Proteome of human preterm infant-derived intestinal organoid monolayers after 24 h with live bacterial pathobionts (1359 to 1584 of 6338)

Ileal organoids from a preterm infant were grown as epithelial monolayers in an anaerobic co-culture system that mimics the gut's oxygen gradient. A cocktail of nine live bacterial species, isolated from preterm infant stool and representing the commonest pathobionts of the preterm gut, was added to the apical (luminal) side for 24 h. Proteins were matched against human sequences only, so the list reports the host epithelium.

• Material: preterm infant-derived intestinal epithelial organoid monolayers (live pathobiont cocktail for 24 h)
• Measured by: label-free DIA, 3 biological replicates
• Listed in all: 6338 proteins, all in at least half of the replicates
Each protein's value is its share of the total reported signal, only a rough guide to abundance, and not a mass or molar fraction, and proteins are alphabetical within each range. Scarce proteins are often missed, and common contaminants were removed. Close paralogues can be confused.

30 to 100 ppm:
{"Gene": "ACACA", "Accession": "Q13085", "Protein name": "Acetyl-CoA carboxylase 1"}
{"Gene": "ACBD3", "Accession": "Q9H3P7", "Protein name": "Golgi resident protein GCP60"}
{"Gene": "ACOT9", "Accession": "Q9Y305", "Protein name": "Acyl-coenzyme A thioesterase 9, mitochondrial"}
{"Gene": "ADAM10", "Accession": "O14672", "Protein name": "Disintegrin and metalloproteinase domain-containing protein 10"}
{"Gene": "ADRM1", "Accession": "Q16186", "Protein name": "Proteasomal ubiquitin receptor ADRM1"}
{"Gene": "AFDN", "Accession": "P55196", "Protein name": "Afadin"}
{"Gene": "AGMAT", "Accession": "Q9BSE5", "Protein name": "Guanidino acid hydrolase, mitochondrial"}
{"Gene": "AHSA1", "Accession": "O95433", "Protein name": "Activator of 90 kDa heat shock protein ATPase homolog 1"}
{"Gene": "AKR1C2/AKR1C1", "Accession": "P52895", "Protein name": "Aldo-keto reductase family 1 member C2"}
{"Gene": "ALDH1B1", "Accession": "P30837", "Protein name": "Aldehyde dehydrogenase X, mitochondrial"}
{"Gene": "ALG5", "Accession": "Q9Y673", "Protein name": "Dolichyl-phosphate beta-glucosyltransferase"}
{"Gene": "ANK3", "Accession": "Q12955", "Protein name": "Ankyrin-3"}
{"Gene": "ANP32E", "Accession": "Q9BTT0", "Protein name": "Acidic leucine-rich nuclear phosphoprotein 32 family member E"}
{"Gene": "AP1S1", "Accession": "P61966", "Protein name": "AP-1 complex subunit sigma-1A"}
{"Gene": "APPL2", "Accession": "Q8NEU8", "Protein name": "DCC-interacting protein 13-beta"}
{"Gene": "ARFGAP3", "Accession": "Q9NP61", "Protein name": "ADP-ribosylation factor GTPase-activating protein 3"}
{"Gene": "ARFIP1", "Accession": "P53367", "Protein name": "Arfaptin-1"}
{"Gene": "ARL6IP1", "Accession": "Q15041", "Protein name": "ADP-ribosylation factor-like protein 6-interacting protein 1"}
{"Gene": "ASAH1", "Accession": "Q13510", "Protein name": "Acid ceramidase"}
{"Gene": "ATAD3A", "Accession": "Q9NVI7", "Protein name": "ATPase family AAA domain-containing protein 3A"}
{"Gene": "ATAD3B/ATAD3A", "Accession": "Q5T9A4", "Protein name": "ATPase family AAA domain-containing protein 3B"}
{"Gene": "ATL3", "Accession": "Q6DD88", "Protein name": "Atlastin-3"}
{"Gene": "ATP13A1", "Accession": "Q9HD20", "Protein name": "Endoplasmic reticulum transmembrane helix translocase"}
{"Gene": "ATP6V0A1", "Accession": "Q93050", "Protein name": "V-type proton ATPase 116 kDa subunit a 1"}
{"Gene": "BAX", "Accession": "Q07812", "Protein name": "Apoptosis regulator BAX"}
{"Gene": "BCKDHB", "Accession": "P21953", "Protein name": "2-oxoisovalerate dehydrogenase subunit beta, mitochondrial"}
{"Gene": "BOLA2", "Accession": "Q9H3K6", "Protein name": "BolA-like protein 2"}
{"Gene": "CAB39", "Accession": "Q9Y376", "Protein name": "Calcium-binding protein 39"}
{"Gene": "CARMIL1", "Accession": "Q5VZK9", "Protein name": "F-actin-uncapping protein LRRC16A"}
{"Gene": "CARS1", "Accession": "P49589", "Protein name": "Cysteine--tRNA ligase, cytoplasmic"}
{"Gene": "CASK", "Accession": "O14936", "Protein name": "Peripheral plasma membrane protein CASK"}
{"Gene": "CCDC47", "Accession": "Q96A33", "Protein name": "PAT complex subunit CCDC47"}
{"Gene": "CCDC6", "Accession": "Q16204", "Protein name": "Coiled-coil domain-containing protein 6"}
{"Gene": "CD55", "Accession": "P08174", "Protein name": "Complement decay-accelerating factor"}
{"Gene": "CDK5RAP3", "Accession": "Q96JB5", "Protein name": "CDK5 regulatory subunit-associated protein 3"}
{"Gene": "CENPV", "Accession": "Q7Z7K6", "Protein name": "Centromere protein V"}
{"Gene": "CIB1", "Accession": "Q99828", "Protein name": "Calcium and integrin-binding protein 1"}
{"Gene": "CLINT1", "Accession": "Q14677", "Protein name": "Clathrin interactor 1"}
{"Gene": "CLMN", "Accession": "Q96JQ2", "Protein name": "Calmin"}
{"Gene": "CLPP", "Accession": "Q16740", "Protein name": "ATP-dependent Clp protease proteolytic subunit, mitochondrial"}
{"Gene": "CLRN3", "Accession": "Q8NCR9", "Protein name": "Clarin-3"}
{"Gene": "CNN2", "Accession": "Q99439", "Protein name": "Calponin-2"}
{"Gene": "COASY", "Accession": "Q13057", "Protein name": "Bifunctional coenzyme A synthase"}
{"Gene": "CRK", "Accession": "P46108", "Protein name": "Adapter molecule crk"}
{"Gene": "CRYBG2", "Accession": "Q8N1P7", "Protein name": "Beta/gamma crystallin domain-containing protein 2"}
{"Gene": "DBNL", "Accession": "Q9UJU6", "Protein name": "Drebrin-like protein"}
{"Gene": "DDX1", "Accession": "Q92499", "Protein name": "ATP-dependent RNA helicase DDX1"}
{"Gene": "DDX17", "Accession": "Q92841", "Protein name": "Probable ATP-dependent RNA helicase DDX17"}
{"Gene": "DDX5", "Accession": "P17844", "Protein name": "Probable ATP-dependent RNA helicase DDX5"}
{"Gene": "DERL1", "Accession": "Q9BUN8", "Protein name": "Derlin-1"}
{"Gene": "DGKA", "Accession": "P23743", "Protein name": "Diacylglycerol kinase alpha"}
{"Gene": "DNAJA1", "Accession": "P31689", "Protein name": "DnaJ homolog subfamily A member 1"}
{"Gene": "DNAJB11", "Accession": "Q9UBS4", "Protein name": "DnaJ homolog subfamily B member 11"}
{"Gene": "DR1", "Accession": "Q01658", "Protein name": "Protein Dr1"}
{"Gene": "ECE1", "Accession": "P42892", "Protein name": "Endothelin-converting enzyme 1"}
{"Gene": "ECHDC1", "Accession": "Q9NTX5", "Protein name": "Ethylmalonyl-CoA decarboxylase"}
{"Gene": "EIF2S2", "Accession": "P20042", "Protein name": "Eukaryotic translation initiation factor 2 subunit 2"}
{"Gene": "EIF3I", "Accession": "Q13347", "Protein name": "Eukaryotic translation initiation factor 3 subunit I"}
{"Gene": "EIF4G2", "Accession": "P78344", "Protein name": "Eukaryotic translation initiation factor 4 gamma 2"}
{"Gene": "ELAVL1", "Accession": "Q15717", "Protein name": "ELAV-like protein 1"}
{"Gene": "ELOC", "Accession": "Q15369", "Protein name": "Elongin-C"}
{"Gene": "EML2", "Accession": "O95834", "Protein name": "Echinoderm microtubule-associated protein-like 2"}
{"Gene": "FAM114A1", "Accession": "Q8IWE2", "Protein name": "Protein NOXP20"}
{"Gene": "FCSK", "Accession": "Q8N0W3", "Protein name": "L-fucose kinase"}
{"Gene": "FTH1", "Accession": "P02794", "Protein name": "Ferritin heavy chain"}
{"Gene": "FUT3", "Accession": "P21217", "Protein name": "3-galactosyl-N-acetylglucosaminide 4-alpha-L-fucosyltransferase FUT3"}
{"Gene": "GAL3ST1", "Accession": "Q99999", "Protein name": "Galactosylceramide sulfotransferase"}
{"Gene": "GALC", "Accession": "P54803", "Protein name": "Galactocerebrosidase"}
{"Gene": "GAPVD1", "Accession": "Q14C86", "Protein name": "GTPase-activating protein and VPS9 domain-containing protein 1"}
{"Gene": "GART", "Accession": "P22102", "Protein name": "Trifunctional purine biosynthetic protein adenosine-3"}
{"Gene": "GBA2", "Accession": "Q9HCG7", "Protein name": "Non-lysosomal glucosylceramidase"}
{"Gene": "GFUS", "Accession": "Q13630", "Protein name": "GDP-L-fucose synthase"}
{"Gene": "GK", "Accession": "P32189", "Protein name": "Glycerol kinase"}
{"Gene": "GNS", "Accession": "P15586", "Protein name": "N-acetylglucosamine-6-sulfatase"}
{"Gene": "GOLGA4", "Accession": "Q13439", "Protein name": "Golgin subfamily A member 4"}
{"Gene": "GPAA1", "Accession": "O43292", "Protein name": "GPI-anchor transamidase component GPAA1"}
{"Gene": "GPX1", "Accession": "P07203", "Protein name": "Glutathione peroxidase 1"}
{"Gene": "GRB2", "Accession": "P62993", "Protein name": "Growth factor receptor-bound protein 2"}
{"Gene": "GRPEL1", "Accession": "Q9HAV7", "Protein name": "GrpE protein homolog 1, mitochondrial"}
{"Gene": "GSDMB", "Accession": "Q8TAX9", "Protein name": "Gasdermin-B"}
{"Gene": "GSDME", "Accession": "O60443", "Protein name": "Gasdermin-E"}
{"Gene": "GUK1", "Accession": "Q16774", "Protein name": "Guanylate kinase"}
{"Gene": "HACD3", "Accession": "Q9P035", "Protein name": "Very-long-chain (3R)-3-hydroxyacyl-CoA dehydratase 3"}
{"Gene": "HDAC1", "Accession": "Q13547", "Protein name": "Histone deacetylase 1"}
{"Gene": "HDHD5", "Accession": "Q9BXW7", "Protein name": "Haloacid dehalogenase-like hydrolase domain-containing 5"}
{"Gene": "HHLA2", "Accession": "Q9UM44", "Protein name": "HERV-H LTR-associating protein 2"}
{"Gene": "HINT2", "Accession": "Q9BX68", "Protein name": "Adenosine 5'-monophosphoramidase HINT2"}
{"Gene": "HNMT", "Accession": "P50135", "Protein name": "Histamine N-methyltransferase"}
{"Gene": "HNRNPDL", "Accession": "O14979", "Protein name": "Heterogeneous nuclear ribonucleoprotein D-like"}
{"Gene": "HPCAL1", "Accession": "P37235", "Protein name": "Hippocalcin-like protein 1"}
{"Gene": "HPGD", "Accession": "P15428", "Protein name": "15-hydroxyprostaglandin dehydrogenase [NAD(+)]"}
{"Gene": "HPRT1", "Accession": "P00492", "Protein name": "Hypoxanthine-guanine phosphoribosyltransferase"}
{"Gene": "HSD17B8", "Accession": "Q92506", "Protein name": "(3R)-3-hydroxyacyl-CoA dehydrogenase"}
{"Gene": "HTATIP2", "Accession": "Q9BUP3", "Protein name": "Protein HTATIP2"}
{"Gene": "HUWE1", "Accession": "Q7Z6Z7", "Protein name": "E3 ubiquitin-protein ligase HUWE1"}
{"Gene": "IDH3G", "Accession": "P51553", "Protein name": "Isocitrate dehydrogenase [NAD] subunit gamma, mitochondrial"}
{"Gene": "IGF2BP1", "Accession": "Q9NZI8", "Protein name": "Insulin-like growth factor 2 mRNA-binding protein 1"}
{"Gene": "IGF2BP3", "Accession": "O00425", "Protein name": "Insulin-like growth factor 2 mRNA-binding protein 3"}
{"Gene": "IMUP", "Accession": "Q9GZP8", "Protein name": "Immortalization up-regulated protein"}
{"Gene": "IST1", "Accession": "P53990", "Protein name": "IST1 homolog"}
{"Gene": "ITGA3", "Accession": "P26006", "Protein name": "Integrin alpha-3"}
{"Gene": "KGD4", "Accession": "P82909", "Protein name": "Alpha-ketoglutarate dehydrogenase component 4"}
{"Gene": "LARS1", "Accession": "Q9P2J5", "Protein name": "Leucine--tRNA ligase, cytoplasmic"}
{"Gene": "LPP", "Accession": "Q93052", "Protein name": "Lipoma-preferred partner"}
{"Gene": "LRRC47", "Accession": "Q8N1G4", "Protein name": "Leucine-rich repeat-containing protein 47"}
{"Gene": "LYZ", "Accession": "P61626", "Protein name": "Lysozyme C"}
{"Gene": "MAGOH/MAGOHB", "Accession": "P61326", "Protein name": "Protein mago nashi homolog"}
{"Gene": "MAPRE1", "Accession": "Q15691", "Protein name": "Microtubule-associated protein RP/EB family member 1"}
{"Gene": "MARCKSL1", "Accession": "P49006", "Protein name": "MARCKS-related protein"}
{"Gene": "MESD", "Accession": "Q14696", "Protein name": "LRP chaperone MESD"}
{"Gene": "MGLL", "Accession": "Q99685", "Protein name": "Monoglyceride lipase"}
{"Gene": "MT-ND1", "Accession": "P03886", "Protein name": "NADH-ubiquinone oxidoreductase chain 1"}
{"Gene": "MTDH", "Accession": "Q86UE4", "Protein name": "Protein LYRIC"}
{"Gene": "MTPN", "Accession": "P58546", "Protein name": "Myotrophin"}
{"Gene": "MYLK", "Accession": "Q15746", "Protein name": "Myosin light chain kinase, smooth muscle"}
{"Gene": "MYO1A", "Accession": "Q9UBC5", "Protein name": "Unconventional myosin-Ia"}
{"Gene": "MYO5B", "Accession": "Q9ULV0", "Protein name": "Unconventional myosin-Vb"}
{"Gene": "NAP1L1", "Accession": "P55209", "Protein name": "Nucleosome assembly protein 1-like 1"}
{"Gene": "NAP1L4", "Accession": "Q99733", "Protein name": "Nucleosome assembly protein 1-like 4"}
{"Gene": "NCKAP1", "Accession": "Q9Y2A7", "Protein name": "Nck-associated protein 1"}
{"Gene": "NCLN", "Accession": "Q969V3", "Protein name": "BOS complex subunit NCLN"}
{"Gene": "NDUFA10", "Accession": "O95299", "Protein name": "NADH dehydrogenase [ubiquinone] 1 alpha subcomplex subunit 10, mitochondrial"}
{"Gene": "NDUFA12", "Accession": "Q9UI09", "Protein name": "NADH dehydrogenase [ubiquinone] 1 alpha subcomplex subunit 12"}
{"Gene": "NDUFB8", "Accession": "O95169", "Protein name": "NADH dehydrogenase [ubiquinone] 1 beta subcomplex subunit 8, mitochondrial"}
{"Gene": "NDUFB9", "Accession": "Q9Y6M9", "Protein name": "NADH dehydrogenase [ubiquinone] 1 beta subcomplex subunit 9"}
{"Gene": "NHLRC2", "Accession": "Q8NBF2", "Protein name": "NHL repeat-containing protein 2"}
{"Gene": "NIT2", "Accession": "Q9NQR4", "Protein name": "Omega-amidase NIT2"}
{"Gene": "NOG", "Accession": "Q13253", "Protein name": "Noggin"}
{"Gene": "NOMO1/NOMO2", "Accession": "Q15155", "Protein name": "BOS complex subunit NOMO1"}
{"Gene": "NOP58", "Accession": "Q9Y2X3", "Protein name": "Nucleolar protein 58"}
{"Gene": "NT5C3A", "Accession": "Q9H0P0", "Protein name": "Cytosolic 5'-nucleotidase 3A"}
{"Gene": "NUCKS1", "Accession": "Q9H1E3", "Protein name": "Nuclear ubiquitous casein and cyclin-dependent kinase substrate 1"}
{"Gene": "NUDT21", "Accession": "O43809", "Protein name": "Cleavage and polyadenylation specificity factor subunit 5"}
{"Gene": "NUDT5", "Accession": "Q9UKK9", "Protein name": "ADP-sugar pyrophosphatase"}
{"Gene": "NUP188", "Accession": "Q5SRE5", "Protein name": "Nucleoporin NUP188"}
{"Gene": "OCIAD2", "Accession": "Q56VL3", "Protein name": "OCIA domain-containing protein 2"}
{"Gene": "PACSIN2", "Accession": "Q9UNF0", "Protein name": "Protein kinase C and casein kinase substrate in neurons protein 2"}
{"Gene": "PAK1", "Accession": "Q13153", "Protein name": "Serine/threonine-protein kinase PAK 1"}
{"Gene": "PAXBP1", "Accession": "Q9Y5B6", "Protein name": "PAX3- and PAX7-binding protein 1"}
{"Gene": "PBXIP1", "Accession": "Q96AQ6", "Protein name": "Pre-B-cell leukemia transcription factor-interacting protein 1"}
{"Gene": "PC", "Accession": "P11498", "Protein name": "Pyruvate carboxylase, mitochondrial"}
{"Gene": "PDAP1", "Accession": "Q13442", "Protein name": "28 kDa heat- and acid-stable phosphoprotein"}
{"Gene": "PDK3", "Accession": "Q15120", "Protein name": "[Pyruvate dehydrogenase (acetyl-transferring)] kinase isozyme 3, mitochondrial"}
{"Gene": "PDZK1", "Accession": "Q5T2W1", "Protein name": "Na(+)/H(+) exchange regulatory cofactor NHE-RF3"}
{"Gene": "PGM2", "Accession": "Q96G03", "Protein name": "Phosphopentomutase"}
{"Gene": "PLGRKT", "Accession": "Q9HBL7", "Protein name": "Plasminogen receptor (KT)"}
{"Gene": "PLP2", "Accession": "Q04941", "Protein name": "Proteolipid protein 2"}
{"Gene": "PLS3", "Accession": "P13797", "Protein name": "Plastin-3"}
{"Gene": "PMM2", "Accession": "O15305", "Protein name": "Phosphomannomutase 2"}
{"Gene": "PPP1R3G", "Accession": "B7ZBB8", "Protein name": "Protein phosphatase 1 regulatory subunit 3G"}
{"Gene": "PRMT5", "Accession": "O14744", "Protein name": "Protein arginine N-methyltransferase 5"}
{"Gene": "PRPF40A", "Accession": "O75400", "Protein name": "Pre-mRNA-processing factor 40 homolog A"}
{"Gene": "PRR15", "Accession": "Q8IV56", "Protein name": "Proline-rich protein 15"}
{"Gene": "PSMB5", "Accession": "P28074", "Protein name": "Proteasome subunit beta type-5"}
{"Gene": "PSMB8", "Accession": "P28062", "Protein name": "Proteasome subunit beta type-8"}
{"Gene": "PSMD4", "Accession": "P55036", "Protein name": "26S proteasome non-ATPase regulatory subunit 4"}
{"Gene": "PSMD6", "Accession": "Q15008", "Protein name": "26S proteasome non-ATPase regulatory subunit 6"}
{"Gene": "PSMD9", "Accession": "O00233", "Protein name": "26S proteasome non-ATPase regulatory subunit 9"}
{"Gene": "PTMA", "Accession": "P06454", "Protein name": "Prothymosin alpha"}
{"Gene": "PTRH2", "Accession": "Q9Y3E5", "Protein name": "Peptidyl-tRNA hydrolase 2, mitochondrial"}
{"Gene": "PYCARD", "Accession": "Q9ULZ3", "Protein name": "Apoptosis-associated speck-like protein containing a CARD"}
{"Gene": "RAB3A", "Accession": "P20336", "Protein name": "Ras-related protein Rab-3A"}
{"Gene": "RAB5A", "Accession": "P20339", "Protein name": "Ras-related protein Rab-5A"}
{"Gene": "RALGAPA1", "Accession": "Q6GYQ0", "Protein name": "Ral GTPase-activating protein subunit alpha-1"}
{"Gene": "RBM3", "Accession": "P98179", "Protein name": "RNA-binding protein 3"}
{"Gene": "RCC1", "Accession": "P18754", "Protein name": "Regulator of chromosome condensation"}
{"Gene": "REEP5", "Accession": "Q00765", "Protein name": "Receptor expression-enhancing protein 5"}
{"Gene": "RER1", "Accession": "O15258", "Protein name": "Protein RER1"}
{"Gene": "RNPS1", "Accession": "Q15287", "Protein name": "RNA-binding protein with serine-rich domain 1"}
{"Gene": "RPA1", "Accession": "P27694", "Protein name": "Replication protein A 70 kDa DNA-binding subunit"}
{"Gene": "RPL37", "Accession": "P61927", "Protein name": "Large ribosomal subunit protein eL37"}
{"Gene": "RTCA", "Accession": "O00442", "Protein name": "RNA 3'-terminal phosphate cyclase"}
{"Gene": "SAP18", "Accession": "O00422", "Protein name": "Histone deacetylase complex subunit SAP18"}
{"Gene": "SART1", "Accession": "O43290", "Protein name": "U4/U6.U5 tri-snRNP-associated protein 1"}
{"Gene": "SBDS", "Accession": "Q9Y3A5", "Protein name": "Ribosome maturation protein SBDS"}
{"Gene": "SCAMP2", "Accession": "O15127", "Protein name": "Secretory carrier-associated membrane protein 2"}
{"Gene": "SCCPDH", "Accession": "Q8NBX0", "Protein name": "Saccharopine dehydrogenase-like oxidoreductase"}
{"Gene": "SDC1", "Accession": "P18827", "Protein name": "Syndecan-1"}
{"Gene": "SEC24D", "Accession": "O94855", "Protein name": "Protein transport protein Sec24D"}
{"Gene": "SEC62", "Accession": "Q99442", "Protein name": "Translocation protein SEC62"}
{"Gene": "SELENOI", "Accession": "Q9C0D9", "Protein name": "Ethanolaminephosphotransferase 1"}
{"Gene": "SF3B1", "Accession": "O75533", "Protein name": "Splicing factor 3B subunit 1"}
{"Gene": "SF3B2", "Accession": "Q13435", "Protein name": "Splicing factor 3B subunit 2"}
{"Gene": "SH3BGRL", "Accession": "O75368", "Protein name": "Adapter SH3BGRL"}
{"Gene": "SH3GLB1", "Accession": "Q9Y371", "Protein name": "Endophilin-B1"}
{"Gene": "SHPK", "Accession": "Q9UHJ6", "Protein name": "Sedoheptulokinase"}
{"Gene": "SLC25A12/SLC25A13", "Accession": "O75746", "Protein name": "Electrogenic aspartate/glutamate antiporter SLC25A12, mitochondrial"}
{"Gene": "SLC25A20", "Accession": "O43772", "Protein name": "Mitochondrial carnitine/acylcarnitine carrier protein"}
{"Gene": "SLC25A25", "Accession": "Q6KCM7", "Protein name": "Mitochondrial adenyl nucleotide antiporter SLC25A25"}
{"Gene": "SLC30A7", "Accession": "Q8NEW0", "Protein name": "Zinc transporter 7"}
{"Gene": "SNRPA", "Accession": "P09012", "Protein name": "U1 small nuclear ribonucleoprotein A"}
{"Gene": "SNRPA1", "Accession": "P09661", "Protein name": "U2 small nuclear ribonucleoprotein A'"}
{"Gene": "SNRPF", "Accession": "P62306", "Protein name": "Small nuclear ribonucleoprotein F"}
{"Gene": "SNU13", "Accession": "P55769", "Protein name": "NHP2-like protein 1"}
{"Gene": "SNX4", "Accession": "O95219", "Protein name": "Sorting nexin-4"}
{"Gene": "SPAG9", "Accession": "O60271", "Protein name": "C-Jun-amino-terminal kinase-interacting protein 4"}
{"Gene": "SPATS2L", "Accession": "Q9NUQ6", "Protein name": "SPATS2-like protein"}
{"Gene": "SPMIP7", "Accession": "A4D263", "Protein name": "Protein SPMIP7"}
{"Gene": "SRP68", "Accession": "Q9UHB9", "Protein name": "Signal recognition particle subunit SRP68"}
{"Gene": "SRP72", "Accession": "O76094", "Protein name": "Signal recognition particle subunit SRP72"}
{"Gene": "SRSF10", "Accession": "O75494", "Protein name": "Serine/arginine-rich splicing factor 10"}
{"Gene": "SSB", "Accession": "P05455", "Protein name": "Lupus La protein"}
{"Gene": "STX6", "Accession": "O43752", "Protein name": "Syntaxin-6"}
{"Gene": "SUGT1", "Accession": "Q9Y2Z0", "Protein name": "Protein SGT1 homolog"}
{"Gene": "THEM6", "Accession": "Q8WUY1", "Protein name": "Protein THEM6"}
{"Gene": "TMBIM1", "Accession": "Q969X1", "Protein name": "Protein lifeguard 3"}
{"Gene": "TMC4", "Accession": "Q7Z404", "Protein name": "Voltage-gated chloride channel TMC4"}
{"Gene": "TMEM120A", "Accession": "Q9BXJ8", "Protein name": "Transmembrane protein 120A"}
{"Gene": "TMEM256", "Accession": "Q8N2U0", "Protein name": "Transmembrane protein 256"}
{"Gene": "TNKS1BP1", "Accession": "Q9C0C2", "Protein name": "182 kDa tankyrase-1-binding protein"}
{"Gene": "TOMM40", "Accession": "O96008", "Protein name": "Mitochondrial import receptor subunit TOM40 homolog"}
{"Gene": "TOMM70", "Accession": "O94826", "Protein name": "Mitochondrial import receptor subunit TOM70"}
{"Gene": "TSG101", "Accession": "Q99816", "Protein name": "Tumor susceptibility gene 101 protein"}
{"Gene": "TSPAN3", "Accession": "O60637", "Protein name": "Tetraspanin-3"}
{"Gene": "TSTD1", "Accession": "Q8NFU3", "Protein name": "Thiosulfate:glutathione sulfurtransferase"}
{"Gene": "UBA6", "Accession": "A0AVT1", "Protein name": "Ubiquitin-like modifier-activating enzyme 6"}
{"Gene": "UBE2K", "Accession": "P61086", "Protein name": "Ubiquitin-conjugating enzyme E2 K"}
{"Gene": "UBE2V2", "Accession": "Q15819", "Protein name": "Ubiquitin-conjugating enzyme E2 variant 2"}
{"Gene": "UGGT2/UGGT1", "Accession": "Q9NYU1", "Protein name": "UDP-glucose:glycoprotein glucosyltransferase 2"}
{"Gene": "UPF1", "Accession": "Q92900", "Protein name": "Regulator of nonsense transcripts 1"}
{"Gene": "USH1C", "Accession": "Q9Y6N9", "Protein name": "Harmonin"}
{"Gene": "VAMP3", "Accession": "Q15836", "Protein name": "Vesicle-associated membrane protein 3"}
{"Gene": "VMP1", "Accession": "Q96GC9", "Protein name": "Vacuole membrane protein 1"}
{"Gene": "VPS4B", "Accession": "O75351", "Protein name": "Vacuolar protein sorting-associated protein 4B"}
{"Gene": "XPO7", "Accession": "Q9UIA9", "Protein name": "Exportin-7"}
{"Gene": "YBX3/YBX1/YBX2", "Accession": "P16989", "Protein name": "Y-box-binding protein 3"}